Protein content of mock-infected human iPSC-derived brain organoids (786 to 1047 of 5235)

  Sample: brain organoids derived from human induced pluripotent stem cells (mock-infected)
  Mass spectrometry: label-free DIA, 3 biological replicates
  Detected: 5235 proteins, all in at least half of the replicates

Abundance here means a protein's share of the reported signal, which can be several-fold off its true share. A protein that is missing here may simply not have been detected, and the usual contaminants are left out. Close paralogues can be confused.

| gene name | protein | amount (%) |
| --- | --- | --- |
| LAMP2 | Lysosome-associated membrane glycoprotein 2 | 0.017 |
| PCNP | PEST proteolytic signal-containing nuclear protein | 0.017 |
| MINDY3 | Ubiquitin carboxyl-terminal hydrolase MINDY-3 | 0.017 |
| MORC2 | ATPase MORC2 | 0.017 |
| PSMD3 | 26S proteasome non-ATPase regulatory subunit 3 | 0.017 |
| DCC | Netrin receptor DCC | 0.017 |
| HNRNPUL1 | Heterogeneous nuclear ribonucleoprotein U-like protein 1 | 0.017 |
| LANCL1 | Glutathione S-transferase LANCL1 | 0.017 |
| EDF1 | Endothelial differentiation-related factor 1 | 0.017 |
| RPN2 | Dolichyl-diphosphooligosaccharide--protein glycosyltransferase subunit 2 | 0.017 |
| DNM1L | Dynamin-1-like protein | 0.017 |
| CLU | Clusterin | 0.017 |
| EDC4 | Enhancer of mRNA-decapping protein 4 | 0.017 |
| UBE2M | NEDD8-conjugating enzyme Ubc12 | 0.017 |
| ISOC1 | Isochorismatase domain-containing protein 1 | 0.017 |
| PSME1 | Proteasome activator complex subunit 1 | 0.017 |
| IRGQ | Immunity-related GTPase family Q protein | 0.017 |
| APRT | Adenine phosphoribosyltransferase | 0.017 |
| SLC5A6 | Sodium-dependent multivitamin transporter | 0.017 |
| PRPSAP2 | Phosphoribosyl pyrophosphate synthase-associated protein 2 | 0.017 |
| EIF3D | Eukaryotic translation initiation factor 3 subunit D | 0.017 |
| AP2M1 | AP-2 complex subunit mu | 0.017 |
| PRMT1 | Protein arginine N-methyltransferase 1 | 0.017 |
| CXADR | Coxsackievirus and adenovirus receptor | 0.017 |
| CENPV | Centromere protein V | 0.017 |
| CASP3 | Caspase-3 | 0.017 |
| EIF2S3 | Eukaryotic translation initiation factor 2 subunit 3 | 0.017 |
| MVD | Diphosphomevalonate decarboxylase | 0.017 |
| GALK1 | Galactokinase | 0.016 |
| AARS1 | Alanine--tRNA ligase, cytoplasmic | 0.016 |
| SH3BGRL3 | SH3 domain-binding glutamic acid-rich-like protein 3 | 0.016 |
| WLS | Protein wntless homolog | 0.016 |
| ACOT7 | Cytosolic acyl coenzyme A thioester hydrolase | 0.016 |
| RAB5C | Ras-related protein Rab-5C | 0.016 |
| AP1S2 | AP-1 complex subunit sigma-2 | 0.016 |
| NLN | Neurolysin, mitochondrial | 0.016 |
| PPP1CB | Serine/threonine-protein phosphatase PP1-beta catalytic subunit | 0.016 |
| DCAKD | Dephospho-CoA kinase domain-containing protein | 0.016 |
| ARL8B | ADP-ribosylation factor-like protein 8B | 0.016 |
| ECHS1 | Enoyl-CoA hydratase, mitochondrial | 0.016 |
| ERH | Enhancer of rudimentary homolog | 0.016 |
| LYPLA2 | Acyl-protein thioesterase 2 | 0.016 |
| RPLP2 | Large ribosomal subunit protein P2 | 0.016 |
| SEC22B | Vesicle-trafficking protein SEC22b | 0.016 |
| DDB1 | DNA damage-binding protein 1 | 0.016 |
| VPS35 | Vacuolar protein sorting-associated protein 35 | 0.016 |
| UROD | Uroporphyrinogen decarboxylase | 0.016 |
| CTBP2 | C-terminal-binding protein 2 | 0.016 |
| FXR1 | RNA-binding protein FXR1 | 0.016 |
| CASK | Peripheral plasma membrane protein CASK | 0.016 |
| SLIRP | SRA stem-loop-interacting RNA-binding protein, mitochondrial | 0.016 |
| PRAF2 | PRA1 family protein 2 | 0.016 |
| HRAS | GTPase HRas | 0.016 |
| SCP2 | Sterol carrier protein 2 | 0.016 |
| SCARB2 | Lysosome membrane protein 2 | 0.016 |
| PSMD6 | 26S proteasome non-ATPase regulatory subunit 6 | 0.016 |
| CIRBP | Cold-inducible RNA-binding protein | 0.016 |
| MTHFD1 | C-1-tetrahydrofolate synthase, cytoplasmic | 0.016 |
| ALDH2 | Aldehyde dehydrogenase, mitochondrial | 0.016 |
| RTRAF | RNA transcription, translation and transport factor protein | 0.016 |
| RNF123 | E3 ubiquitin-protein ligase RNF123 | 0.016 |
| EIF5 | Eukaryotic translation initiation factor 5 | 0.016 |
| EXOC5 | Exocyst complex component 5 | 0.016 |
| GLUD1 | Glutamate dehydrogenase 1, mitochondrial | 0.016 |
| ELAVL3 | ELAV-like protein 3 | 0.016 |
| NDUFS1 | NADH-ubiquinone oxidoreductase 75 kDa subunit, mitochondrial | 0.016 |
| CHTOP | Chromatin target of PRMT1 protein | 0.016 |
| SNRPA1 | U2 small nuclear ribonucleoprotein A' | 0.016 |
| RPA2 | Replication protein A 32 kDa subunit | 0.016 |
| FKBP1A | Peptidyl-prolyl cis-trans isomerase FKBP1A | 0.016 |
| PRPF8 | Pre-mRNA-processing-splicing factor 8 | 0.016 |
| RBM14 | RNA-binding protein 14 | 0.016 |
| WNT5A | Protein Wnt-5a | 0.016 |
| LRRC59 | Leucine-rich repeat-containing protein 59 | 0.016 |
| LRPPRC | Leucine-rich PPR motif-containing protein, mitochondrial | 0.015 |
| SGTA | Small glutamine-rich tetratricopeptide repeat-containing protein alpha | 0.015 |
| HADHB | Trifunctional enzyme subunit beta, mitochondrial | 0.015 |
| SEH1L | Nucleoporin SEH1 | 0.015 |
| GPX4 | Phospholipid hydroperoxide glutathione peroxidase GPX4 | 0.015 |
| G3BP2 | Ras GTPase-activating protein-binding protein 2 | 0.015 |
| CROCC | Rootletin | 0.015 |
| MICALL1 | MICAL-like protein 1 | 0.015 |
| SARS1 | Serine--tRNA ligase, cytoplasmic | 0.015 |
| PRPF6 | Pre-mRNA-processing factor 6 | 0.015 |
| NSFL1C | NSFL1 cofactor p47 | 0.015 |
| TXNRD1 | Thioredoxin reductase 1, cytoplasmic | 0.015 |
| SF1 | Splicing factor 1 | 0.015 |
| TFG | Protein TFG | 0.015 |
| TMSB4X | Thymosin beta-4 | 0.015 |
| ZFR | Zinc finger RNA-binding protein | 0.015 |
| RTN1 | Reticulon-1 | 0.015 |
| MAP1A | Microtubule-associated protein 1A | 0.015 |
| SERBP1 | SERPINE1 mRNA-binding protein 1 | 0.015 |
| KARS1 | Lysine--tRNA ligase | 0.015 |
| PSMD14 | 26S proteasome non-ATPase regulatory subunit 14 | 0.015 |
| HACD3 | Very-long-chain (3R)-3-hydroxyacyl-CoA dehydratase 3 | 0.015 |
| PSMD13 | 26S proteasome non-ATPase regulatory subunit 13 | 0.015 |
| PPIH | Peptidyl-prolyl cis-trans isomerase H | 0.015 |
| PAF1 | RNA polymerase II-associated factor 1 homolog | 0.015 |
| RB1 | Retinoblastoma-associated protein | 0.015 |
| MSI1 | RNA-binding protein Musashi homolog 1 | 0.015 |
| PDAP1 | 28 kDa heat- and acid-stable phosphoprotein | 0.015 |
| TMX1 | Thioredoxin-related transmembrane protein 1 | 0.015 |
| LMAN2 | Vesicular integral-membrane protein VIP36 | 0.015 |
| INPP5F | Phosphatidylinositide phosphatase SAC2 | 0.015 |
| DNAJC8 | DnaJ homolog subfamily C member 8 | 0.015 |
| DNPH1 | 5-hydroxymethyl-dUMP N-hydrolase | 0.015 |
| GSS | Glutathione synthetase | 0.015 |
| DHX30 | ATP-dependent RNA helicase DHX30 | 0.015 |
| GMPS | GMP synthase [glutamine-hydrolyzing] | 0.015 |
| CPSF6 | Cleavage and polyadenylation specificity factor subunit 6 | 0.015 |
| MPDU1 | Mannose-P-dolichol utilization defect 1 protein | 0.015 |
| PYGB | Glycogen phosphorylase, brain form | 0.015 |
| HADHA | Trifunctional enzyme subunit alpha, mitochondrial | 0.015 |
| RANBP1 | Ran-specific GTPase-activating protein | 0.015 |
| RAB3GAP1 | Rab3 GTPase-activating protein catalytic subunit | 0.015 |
| MGST3 | Glutathione S-transferase 3, mitochondrial | 0.015 |
| VCL | Vinculin | 0.015 |
| SNRPF | Small nuclear ribonucleoprotein F | 0.015 |
| AP2S1 | AP-2 complex subunit sigma | 0.015 |
| FLNB | Filamin-B | 0.015 |
| TRA2A | Transformer-2 protein homolog alpha | 0.015 |
| DNAJC9 | DnaJ homolog subfamily C member 9 | 0.015 |
| CMPK1 | UMP-CMP kinase | 0.015 |
| ATP6V1B2 | V-type proton ATPase subunit B, brain isoform | 0.015 |
| AK1 | Adenylate kinase isoenzyme 1 | 0.015 |
| ATP5F1E/ATP5F1EP2 | ATP synthase F(1) complex subunit epsilon, mitochondrial | 0.015 |
| MYL12B/MYL12A | Myosin regulatory light chain 12B | 0.014 |
| ATP2A2 | Sarcoplasmic/endoplasmic reticulum calcium ATPase 2 | 0.014 |
| FAM169A | Soluble lamin-associated protein of 75 kDa | 0.014 |
| CAMK2D | Calcium/calmodulin-dependent protein kinase type II subunit delta | 0.014 |
| LRRC47 | Leucine-rich repeat-containing protein 47 | 0.014 |
| CHCHD3 | MICOS complex subunit MIC19 | 0.014 |
| THSD7A | Thrombospondin type-1 domain-containing protein 7A | 0.014 |
| MYL6 | Myosin light polypeptide 6 | 0.014 |
| GPX1 | Glutathione peroxidase 1 | 0.014 |
| PFDN2 | Prefoldin subunit 2 | 0.014 |
| PSMD12 | 26S proteasome non-ATPase regulatory subunit 12 | 0.014 |
| SHMT2 | Serine hydroxymethyltransferase, mitochondrial | 0.014 |
| CDC37 | Hsp90 co-chaperone Cdc37 | 0.014 |
| LSM6 | U6 snRNA-associated Sm-like protein LSm6 | 0.014 |
| EPHA4 | Ephrin type-A receptor 4 | 0.014 |
| SLC2A1 | Solute carrier family 2, facilitated glucose transporter member 1 | 0.014 |
| ALDH6A1 | Methylmalonate-semialdehyde/malonate-semialdehyde dehydrogenase [acylating], mitochondrial | 0.014 |
| APOO | MICOS complex subunit MIC26 | 0.014 |
| ATP6V1C1 | V-type proton ATPase subunit C 1 | 0.014 |
| DYNC1I2 | Cytoplasmic dynein 1 intermediate chain 2 | 0.014 |
| TLN1 | Talin-1 | 0.014 |
| EPHX2 | Bifunctional epoxide hydrolase 2 | 0.014 |
| MAP2K2 | Dual specificity mitogen-activated protein kinase kinase 2 | 0.014 |
| ROCK1 | Rho-associated protein kinase 1 | 0.014 |
| PPT1 | Palmitoyl-protein thioesterase 1 | 0.014 |
| DDX19A | ATP-dependent RNA helicase DDX19A | 0.014 |
| PSMD9 | 26S proteasome non-ATPase regulatory subunit 9 | 0.014 |
| BLMH | Bleomycin hydrolase | 0.014 |
| BAZ1B | Tyrosine-protein kinase BAZ1B | 0.014 |
| LSM4 | U6 snRNA-associated Sm-like protein LSm4 | 0.014 |
| GOT1 | Aspartate aminotransferase, cytoplasmic | 0.014 |
| RCC2 | Protein RCC2 | 0.014 |
| DCAF7 | DDB1- and CUL4-associated factor 7 | 0.014 |
| NT5C2 | Cytosolic purine 5'-nucleotidase | 0.014 |
| GART | Trifunctional purine biosynthetic protein adenosine-3 | 0.014 |
| UBTF | Nucleolar transcription factor 1 | 0.014 |
| HSPH1 | Heat shock protein 105 kDa | 0.014 |
| PCMT1 | Protein-L-isoaspartate(D-aspartate) O-methyltransferase | 0.014 |
| SURF4 | Surfeit locus protein 4 | 0.014 |
| PDS5A | Sister chromatid cohesion protein PDS5 homolog A | 0.014 |
| SERPINB6 | Serpin B6 | 0.014 |
| SEC62 | Translocation protein SEC62 | 0.014 |
| ZNF638 | Zinc finger protein 638 | 0.014 |
| RANGAP1 | Ran GTPase-activating protein 1 | 0.014 |
| ELAVL2 | ELAV-like protein 2 | 0.014 |
| NAPA | Alpha-soluble NSF attachment protein | 0.014 |
| BUB3 | Mitotic checkpoint protein BUB3 | 0.014 |
| VANGL2 | Vang-like protein 2 | 0.014 |
| EML4 | Echinoderm microtubule-associated protein-like 4 | 0.014 |
| USP11 | Ubiquitin carboxyl-terminal hydrolase 11 | 0.014 |
| INPP4A | Inositol polyphosphate-4-phosphatase type I A | 0.014 |
| NSF | Vesicle-fusing ATPase | 0.014 |
| DDX3X | ATP-dependent RNA helicase DDX3X | 0.014 |
| NDUFB9 | NADH dehydrogenase [ubiquinone] 1 beta subcomplex subunit 9 | 0.014 |
| CYFIP2 | Cytoplasmic FMR1-interacting protein 2 | 0.014 |
| LIN7C | Protein lin-7 homolog C | 0.014 |
| SLC25A13 | Electrogenic aspartate/glutamate antiporter SLC25A13, mitochondrial | 0.014 |
| RPAP1 | RNA polymerase II-associated protein 1 | 0.014 |
| PRMT5 | Protein arginine N-methyltransferase 5 | 0.014 |
| PYCR1 | Pyrroline-5-carboxylate reductase 1, mitochondrial | 0.014 |
| ACTN2 | Alpha-actinin-2 | 0.014 |
| ACLY | ATP-citrate synthase | 0.014 |
| VAPB | Vesicle-associated membrane protein-associated protein B/C | 0.014 |
| AK2 | Adenylate kinase 2, mitochondrial | 0.014 |
| CTNND1 | Catenin delta-1 | 0.014 |
| BTBD17 | BTB/POZ domain-containing protein 17 | 0.014 |
| EIF2A | Eukaryotic translation initiation factor 2A | 0.014 |
| MTCH2 | Mitochondrial carrier homolog 2 | 0.014 |
| CDK16 | Cyclin-dependent kinase 16 | 0.014 |
| AP3M1 | AP-3 complex subunit mu-1 | 0.014 |
| PGRMC2 | Membrane-associated progesterone receptor component 2 | 0.014 |
| DNAJA2 | DnaJ homolog subfamily A member 2 | 0.014 |
| ATAT1 | Alpha-tubulin N-acetyltransferase 1 | 0.014 |
| LRRC40 | Leucine-rich repeat-containing protein 40 | 0.014 |
| NUMA1 | Nuclear mitotic apparatus protein 1 | 0.014 |
| ATP1B1 | Sodium/potassium-transporting ATPase subunit beta-1 | 0.014 |
| LAP3 | Cytosol aminopeptidase | 0.013 |
| PDCD6IP | Programmed cell death 6-interacting protein | 0.013 |
| SEPTIN5 | Septin-5 | 0.013 |
| IQGAP1 | Ras GTPase-activating-like protein IQGAP1 | 0.013 |
| EPRS1 | Bifunctional glutamate/proline--tRNA ligase | 0.013 |
| ATP2B4 | Plasma membrane calcium-transporting ATPase 4 | 0.013 |
| P4HA1 | Prolyl 4-hydroxylase subunit alpha-1 | 0.013 |
| DCTN4 | Dynactin subunit 4 | 0.013 |
| RSPO2 | R-spondin-2 | 0.013 |
| C2CD5 | C2 domain-containing protein 5 | 0.013 |
| KPNA1 | Importin subunit alpha-5 | 0.013 |
| LSAMP | Limbic system-associated membrane protein | 0.013 |
| NUCB1 | Nucleobindin-1 | 0.013 |
| YES1 | Tyrosine-protein kinase Yes | 0.013 |
| GLB1 | Beta-galactosidase | 0.013 |
| RRP12 | RRP12-like protein | 0.013 |
| GNAI3 | Guanine nucleotide-binding protein G(i) subunit alpha-3 | 0.013 |
| TAGLN2 | Transgelin-2 | 0.013 |
| TPBG | Trophoblast glycoprotein | 0.013 |
| COX6C | Cytochrome c oxidase subunit 6C | 0.013 |
| CCAR1 | Cell division cycle and apoptosis regulator protein 1 | 0.013 |
| TMED7 | Transmembrane emp24 domain-containing protein 7 | 0.013 |
| MESD | LRP chaperone MESD | 0.013 |
| LARS1 | Leucine--tRNA ligase, cytoplasmic | 0.013 |
| SNRNP200 | U5 small nuclear ribonucleoprotein 200 kDa helicase | 0.013 |
| THRAP3 | Thyroid hormone receptor-associated protein 3 | 0.013 |
| TPM4 | Tropomyosin alpha-4 chain | 0.013 |
| RDX | Radixin | 0.013 |
| ARPC2 | Actin-related protein 2/3 complex subunit 2 | 0.013 |
| KIF5C | Kinesin heavy chain isoform 5C | 0.013 |
| DBNL | Drebrin-like protein | 0.013 |
| KRAS | GTPase KRas | 0.013 |
| TP53BP1 | TP53-binding protein 1 | 0.013 |
| VPS36 | Vacuolar protein-sorting-associated protein 36 | 0.013 |
| ECH1 | Delta(3,5)-Delta(2,4)-dienoyl-CoA isomerase, mitochondrial | 0.013 |
| JPT2 | Jupiter microtubule associated homolog 2 | 0.013 |
| LTA4H | Leukotriene A-4 hydrolase | 0.013 |
| ALDH5A1 | Succinate-semialdehyde dehydrogenase, mitochondrial | 0.013 |
| USP15 | Ubiquitin carboxyl-terminal hydrolase 15 | 0.013 |
| TRIM67 | Tripartite motif-containing protein 67 | 0.013 |
| EIF4G2 | Eukaryotic translation initiation factor 4 gamma 2 | 0.013 |
| PNN | Pinin | 0.013 |
| ADRM1 | Proteasomal ubiquitin receptor ADRM1 | 0.013 |
| BZW1 | eIF5-mimic protein 2 | 0.013 |
| SUGP2 | SURP and G-patch domain-containing protein 2 | 0.013 |
| UBFD1 | Ubiquitin domain-containing protein UBFD1 | 0.013 |
| BLVRB | Flavin reductase (NADPH) | 0.013 |
| CDH2 | Cadherin-2 | 0.013 |
| SEC61B | Protein transport protein Sec61 subunit beta | 0.013 |
| UGGT1 | UDP-glucose:glycoprotein glucosyltransferase 1 | 0.013 |
| XPNPEP1 | Xaa-Pro aminopeptidase 1 | 0.013 |
| CDC5L | Cell division cycle 5-like protein | 0.013 |
| PRPS2 | Ribose-phosphate pyrophosphokinase 2 | 0.013 |
| CFL2 | Cofilin-2 | 0.013 |
| TOLLIP | Toll-interacting protein | 0.013 |
| CHCHD2 | Coiled-coil-helix-coiled-coil-helix domain-containing protein 2 | 0.013 |
| ATP11C | Phospholipid-transporting ATPase IG | 0.013 |
| GET3 | ATPase GET3 | 0.013 |
| POR | NADPH--cytochrome P450 reductase | 0.013 |